Mus musculus Zmym2, Zinc finger MYM-type protein 2

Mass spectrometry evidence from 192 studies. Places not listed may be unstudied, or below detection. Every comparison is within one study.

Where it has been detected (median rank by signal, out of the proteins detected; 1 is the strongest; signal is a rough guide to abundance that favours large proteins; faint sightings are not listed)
* retinal progenitor cells: #700 of 4700 (1 study)
* ML-1 cells: #870 of 7000 (1 study)
* embryo head: #1200 of 7400 (1 study)
* posterior presomitic mesoderm: #1300 of 7400 (1 study)
* neocortex: #1200 of 5100 (1 study)
* cortical neurons (Mus musculus with West Nile virus): #1100 of 4800 (1 study)
* anterior presomitic mesoderm: #1400 of 7500 (1 study)
* somites: #1400 of 7500 (1 study)
* head: #1300 of 5800 (1 study)
* MH22a cells: #1400 of 6300 (1 study)
* E0771 cells: #1400 of 6000 (1 study)
* cardiac outflow tract: #1500 of 6200 (1 study)
* embryo: #1400 of 5700 (1 study)
* gastruloids: #1500 of 5000 (1 study)
* B cells: #1700 of 6800 (2 studies, 730 to 2700)
* round spermatids: #1800 of 7000 (1 study)
* pancreatic epithelial cells: #1700 of 5400 (1 study)
* lymph node T cells: #1900 of 7000 (1 study)
* Hoxb8 progenitor cells: #1600 of 4800 (1 study)
* blood progenitor cells: #2200 of 8300 (1 study)
* neural stem cells: #1900 of 6200 (2 studies, 1900 to 2000)
* spermatocytes: #2000 of 7000 (1 study)
* cortical neurons: #1900 of 6000 (5 studies, 1000 to 4500)
* preCFU-E bone marrow progenitors: #1800 of 4400 (1 study)
* preMegE bone marrow progenitors: #1700 of 4200 (1 study)
* primary myoblasts: #1800 of 4100 (1 study)
* inhibitory forebrain neurons: #1800 of 3800 (1 study)
* calvaria: #2000 of 4600 (1 study)
* retina: #2400 of 6700 (4 studies, 2000 to 4300)
* naive CD4+ T cells: #2000 of 4200 (2 studies, 1900 to 2100)
* Th17 cells: #2500 of 6000 (1 study)
* embryonic stem cells: #2400 of 5200 (21 studies, middle half 1700 to 2700)
* activated CD4+ T cells: #2200 of 4600 (2 studies, 1600 to 2800)
* pluripotent stem cells: #2800 of 7000 (1 study)
* spermatogonia: #2600 of 5900 (2 studies, 2400 to 2700)
* forebrain excitatory neurons: #2300 of 4700 (1 study)
* spleen B cells: #2600 of 5900 (2 studies, 2300 to 2900)
* T cells: #2900 of 6800 (2 studies, 2000 to 3800)
* testis: #3100 of 7200 (5 studies, 850 to 4800)
* neural retina: #2900 of 6200 (2 studies, 2600 to 3300)
* Th2 cells: #3200 of 7200 (2 studies, 2900 to 3400)
* induced regulatory T cells: #2300 of 3800 (1 study)
* B16-F10 cells: #3200 of 7400 (1 study)
* activated B cells: #3300 of 7800 (2 studies, 3200 to 3400)
* cytotoxic T cells: #3100 of 6700 (4 studies, 2300 to 4300)
* Neuro-2a cells: #3300 of 7200 (2 studies, 3000 to 3600)
* NSC-34 cells: #3100 of 6300 (1 study)
* bone marrow pro/pre-B cells: #2500 of 4200 (1 study)
* neuroblastoma tumor: #3600 of 8200 (2 studies, 3400 to 3800)
* muscle stem cells: #3300 of 6900 (1 study)
* CGR8 cells: #3100 of 6000 (1 study)
* colon epithelial cells: #3500 of 7300 (2 studies, 2500 to 4500)
* CD4+ T cells: #3500 of 7100 (5 studies, 2000 to 4600)
* spinal cord stem cell cultures: #2900 of 4900 (1 study)
* glomeruli: #4200 of 9700 (1 study)
* microglia: #3600 of 7200 (4 studies, 3400 to 4100)
* lung: #3700 of 7700 (2 studies)
* hepatoma cells: #3900 of 8600 (1 study)
* lung adenocarcinoma cells: #3200 of 5500 (1 study)
* astrocytes: #3600 of 6800 (2 studies, 3000 to 4200)
* naive CD8+ T cells: #3000 of 4700 (2 studies, 2900 to 3100)
* thymus: #3900 of 7900 (2 studies, 3400 to 4300)
* embryonic cerebral cortex: #3400 of 6200 (2 studies, 3100 to 3800)
* ovary: #3700 of 6900 (2 studies, 2900 to 4400)
* mIMCD-3 cells: #3200 of 5100 (2 studies, 2800 to 3500)
* CD8+ T cells: #3700 of 6900 (8 studies, middle half 3200 to 4300)
* embryonic fibroblasts: #3700 of 6800 (11 studies, middle half 3100 to 4200)
* tenocytes: #3600 of 6200 (1 study)
* brown adipose tissue: #3300 of 4700 (1 study)
* marginal zone B cells: #3300 of 4900 (1 study)
* splenic marginal zone B cells: #3400 of 4900 (1 study)
* MutuDC cells: #3900 of 6400 (1 study)
* NIH-3T3 cells: #4000 of 6800 (2 studies, 3500 to 4600)
* IMG microglial cells: #4400 of 7700 (2 studies, 3600 to 5200)
* bone marrow-derived macrophages: #4400 of 7800 (1 study)
* colon epithelium (Mus musculus with Citrobacter rodentium): #4000 of 6300 (1 study)
* spinal cord macrophages: #4600 of 8400 (1 study)
* spleen: #4600 of 8300 (3 studies, 4300 to 5500)
* cerebellum: #4200 of 6600 (3 studies, 3700 to 4400)
* hematopoietic progenitor cells: #4200 of 6600 (1 study)
* striatum: #4600 of 7700 (2 studies, 4400 to 4900)
* fibroblasts: #4700 of 7900 (1 study)
* N9 microglia: #4300 of 6300 (1 study)
* hippocampus: #4600 of 7500 (2 studies, 4500 to 4800)
* thalamus: #5100 of 8800 (1 study)
* Hepa 1-6 cells: #4800 of 7800 (1 study)
* C2C12 cells: #4600 of 7200 (1 study)
* cortical astrocytes: #4500 of 6500 (1 study)
* bone marrow inflammatory monocytes: #4600 of 6700 (1 study)
* brain: #5200 of 8300 (5 studies, 4700 to 5900)
* MIN6 cells: #5300 of 8300 (1 study)
* kidney: #5400 of 8700 (2 studies, 3800 to 7100)
* forebrain: #5200 of 7600 (1 study)
* primary neurons: #5800 of 9200 (1 study)
* liver: #5700 of 8600 (3 studies, 4700 to 7200)
* cerebral cortex: #6000 of 8600 (1 study)

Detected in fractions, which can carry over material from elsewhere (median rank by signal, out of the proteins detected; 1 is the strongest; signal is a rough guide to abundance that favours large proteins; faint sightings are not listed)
* embryonic stem cells, nuclear extract: #540 of 3200 (2 studies, 300 to 770)
* early differentiated embryonic stem cells, chromatin: #640 of 4200 (1 study)
* embryonic stem cells, chromatin: #600 of 3400 (4 studies, 580 to 620)
* epiblast stem cells, chromatin: #660 of 4000 (1 study)
* retina, membranes: #770 of 4200 (1 study)
* embryonic stem cells, nucleus: #840 of 4900 (2 studies, 350 to 1300)
* forebrain excitatory neurons, nucleus: #560 of 2100 (1 study)
* brain, pericentric heterochromatin: #740 of 2800 (1 study)
* embryonic stem cells, mitotic chromosomes: #890 of 3100 (1 study)
* pluripotent stem cells, chromatin: #1300 of 5600 (1 study)
* C2C12 cells, nucleus: #1400 of 5800 (1 study)

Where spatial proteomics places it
* nucleus, including nuclear pore complex: cortical neurons
* nuclear pore complex/nuclear: primary neurons

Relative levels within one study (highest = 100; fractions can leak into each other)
* microglia 100, BV-2 cells 11, cultured microglia 6
* fractions of neural stem cells: nucleus 100, whole 28, cytosol 11

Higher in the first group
* Ant2 knockout vs wild type, in CD8 T cells from spleen of mice: quantified only in Ant2 knockout (n=5)
* epiblast-like stem cells (72 h) vs 2iL ground state, in mouse E14Tg2a embryonic stem cells: 1.7x (n=3)
* 2iL to serum/LIF for 3 days vs 2iL, in mouse E14Tg2a embryonic stem cells: 1.6x (n=3)
* epiblast-like cells (48 h differentiation) vs naive embryonic stem cells, both wild type, in epiblast-like cells differentiated for 48 h from mouse J1 embryonic stem cells vs naive mouse J1 embryonic stem cells cultured in 2i/LIF: 1.7x (n=3)
* early pachytene vs zygotene spermatocytes, in sorted male germ cells from mouse testis: 1.5x (n=3)

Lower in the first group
* LPS + IL-4 stimulation vs naive, in primary B cells from mouse lymph nodes, activated in culture: 1.7x (n=3)
* activated vs naive, in primary B cells from mouse lymph nodes: 2.2x (n=3)
* anti-CD40 + IL-4 (40 h) vs naive, in B cells purified from lymph nodes of adult C57BL/6 mice: 1.7x (n=3)
* anti-IgM + anti-CD40 (40 h) vs naive, in B cells purified from lymph nodes of adult C57BL/6 mice: 1.7x (n=3)
* Compound 27 Elovl1 inhibitor (7 days) vs vehicle, in membrane fraction of bone marrow cells from INR leukemic mice co-cultured with bone marrow endothelial cells: 1.8x (n=3)
* 4 weeks vs 1 week of age, in brain of C57BL/6J mice: 2.1x (n=9)
* Clpp knockout vs control, both with non-targeting siRNA, in immortalized mouse embryonic fibroblasts: quantified only in control (n=3)
* Lonp1 siRNA knockdown (48 h) vs non-targeting siRNA, in immortalized mouse embryonic fibroblasts: quantified only in control (n=3)
* Clpp knockout plus Lonp1 knockdown vs control, in immortalized mouse embryonic fibroblasts: quantified only in control (n=3)
* day 4 neutrophils vs day 0 progenitors, control cells, in neutrophils differentiated from mouse Hoxb8 cells for 4 days vs mouse Hoxb8 cell-derived progenitors, before differentiation: quantified only in d0 control (n=3)
* differentiated enterocyte-like state (Wnt inhibition with IWP-2) vs crypt-like state (Wnt stimulation with CHIR99021), in mini-gut organoids grown from mouse Lgr5+ intestinal stem cells in Matrigel: 2x (n=3)
* differentiated (Wnt inhibition, IWP-2) vs crypt-like (Wnt stimulation, CHIR99021), in mini-gut organoids grown in Matrigel from mouse Lgr5+ intestinal stem cells: 1.7x (n=3)
* 4 weeks vs 1 week of age, in kidney of C57BL/6J mice: 2.3x (n=10)
* Slc33a1 knockout with empty vector vs Slc33a1 cDNA add-back, in Slc33a1 knockout KPK mouse lung cancer cells: 1.4x (n=3)
* postnatal day 1 vs embryonic day 15.5, wild type, in whole lenses of postnatal day 1 C57BL/6J mice vs whole lenses of embryonic day 15.5 C57BL/6J mice: 1.4x (n=3)
* IgE and IL-4 vs untreated, in cultured primary mouse mast cells: 1.5x (n=4)
* IgE, IL-4 and IL-33 vs untreated, in cultured primary mouse mast cells: 1.7x (n=4)
* osmotic stress (sucrose 450 mosm/L, 24 h) vs control medium, both mock transfected, in mouse embryonic fibroblast (MEF) cells: 1.9x (n=5)
* E15.5 vs E14, in neocortex lysate of CD-1 mice: 1.7x (n=3)
* ERK inhibitor (24 h) vs DMSO, in primary myoblasts isolated from mouse gastrocnemius muscle and expanded in culture: 6.4x (n=3)

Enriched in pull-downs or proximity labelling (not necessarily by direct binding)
* HA-IKZF1 wild-type pull-down vs control cells pull-down, in anti-HA pull-downs from mouse B3 pre-B cells: 17x (n=3)
* HDAC1-FLAG pull-down vs control pull-down, in anti-FLAG pull-downs from mouse embryonic fibroblasts: quantified only in HDAC1-FLAG (n=4)
* Mta2-GFP pull-down vs untagged control pull-down, in anti-GFP pull-downs from nuclear extracts of mouse E14 embryonic stem cells: quantified only in Mta2 bait (n=3, technical repeats)
* Mta2-GFP pull-down vs untagged control pull-down, both after Mbd3 deletion, in anti-GFP pull-downs from nuclear extracts of mouse E14 embryonic stem cells: quantified only in Mta2 bait Mbd3 deleted (n=3, technical repeats)
* BirA*-LSD1 pull-down vs BirA*-NLS, before retinoic acid, in streptavidin pull-downs from mouse embryonic stem cells stably expressing BirA* fusion proteins: 130x (n=4)
* BirA*-LSD1 pull-down vs BirA*-NLS, retinoic acid for 24 h, in streptavidin pull-downs from mouse embryonic stem cells stably expressing BirA* fusion proteins: 140x (n=4)
* BirA*-LSD1 pull-down vs BirA*-NLS, retinoic acid for 66 h, in streptavidin pull-downs from mouse embryonic stem cells stably expressing BirA* fusion proteins: 140x (n=4)
* H3K9me3-targeted ProtA-Turbo vs IgG-targeted control, in Suv39h wild-type cells, in streptavidin pull-downs after antibody-targeted ProtA-Turbo biotinylation in mouse embryonic stem cells: 3.1x (n=2)
* H3K9me3-targeted ProtA-Turbo vs IgG-targeted control, in Suv39h1/2 double knockout cells, in streptavidin pull-downs after antibody-targeted ProtA-Turbo biotinylation in mouse embryonic stem cells: 2.5x (n=3)
* ADNP-Avi-3xFLAG pull-down vs untagged control, in streptavidin pull-downs from mouse embryonic stem cells: quantified only in ADNP bait (n=3)
* wild-type HDAC1-Flag pull-down vs no-rescue control pull-down, in anti-FLAG pull-downs from Hdac1/2 double-knockout mouse embryonic stem cells: quantified only in HDAC1 WT (n=4)
* GTF3C1 pull-down vs control pull-down, in anti-FLAG pull-downs from mouse embryonic stem cells: quantified only in GTF3C1 bait (n=3)
* KLF5 antibody pull-down vs IgG control, in anti-KLF5 and control IgG immunoprecipitations from mouse E14 embryonic stem cells: quantified only in ESC KLF5 (n=3)
* KLF5 antibody pull-down vs IgG control, in anti-KLF5 and control IgG immunoprecipitations from mouse trophoblast stem cells: 500x (n=3)

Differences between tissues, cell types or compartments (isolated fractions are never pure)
* cerebellum vs frontal cortex, in Mus musculus: 1.5x higher (n=8)
* nucleus vs whole cell input, in mouse neural stem cells: 3.6x higher (n=4)
* nucleus vs cytosol, in mouse neural stem cells: 8.9x higher (n=4)

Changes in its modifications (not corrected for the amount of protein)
* S112 phosphorylation (Q9CU65): 4OHT induction of cRAF-ErT2 (2 h) vs non-induced, both with DMSO, in Erk1-knockout, Erk2-null mouse embryonic stem cells expressing analogue-sensitive Erk2 Q103A and inducible cRAF-ErT2: 2.2x higher (n=3)
* S112 phosphorylation (Q9CU65): 1-NM-PP1 vs DMSO pretreatment, both with 4OHT induction, in Erk1-knockout, Erk2-null mouse embryonic stem cells expressing analogue-sensitive Erk2 Q103A and inducible cRAF-ErT2: 1.6x lower (n=3)
* S305 phosphorylation (Q9CU65): etoposide (0.5 µM, 4 h) vs untreated, in mouse embryonic stem cells grown in SILAC medium: 1.6x lower (n=2)
* S305 phosphorylation (Q9CU65): pilocarpine-induced status epilepticus vs mock treatment, both 4 h after, diazepam given to both, in hippocampus of adult male C57BL/6N mice: 1.7x higher (n=4)
* S837 phosphorylation (Q9CU65): JAK2 V617F vs wild-type JAK2, both untreated, in mouse Ba/F3 pro-B cells expressing JAK2: quantified only in WT untreated (n=4)
* S837 phosphorylation (Q9CU65): 30 min of epiblast-like cell induction vs untreated, in mouse embryonic stem cells (E14TG2a) differentiated towards epiblast-like cells: 3x higher (n=4)
* S837 phosphorylation (Q9CU65): 72 h of epiblast-like cell induction vs untreated, in mouse embryonic stem cells (E14TG2a) differentiated towards epiblast-like cells: 2.4x higher (n=4)
* S837 phosphorylation (Q9CU65): 4OHT induction of cRAF-ErT2 (2 h) vs non-induced, both with DMSO, in Erk1-knockout, Erk2-null mouse embryonic stem cells expressing analogue-sensitive Erk2 Q103A and inducible cRAF-ErT2: 2.1x higher (n=3)
* S837 phosphorylation (Q9CU65): 1-NM-PP1 vs DMSO pretreatment, both with 4OHT induction, in Erk1-knockout, Erk2-null mouse embryonic stem cells expressing analogue-sensitive Erk2 Q103A and inducible cRAF-ErT2: 1.8x lower (n=3)
* T839 phosphorylation (Q9CU65): insulin (100 nM, 10 min) vs no insulin, in dexamethasone-treated cells, in mouse 3T3-L1 adipocytes differentiated in culture: 3.1x higher (n=4)
* T839 phosphorylation (Q9CU65): chronic insulin vs untreated, both insulin-stimulated, in mouse 3T3-L1 adipocytes differentiated in culture: 3.3x lower (n=4)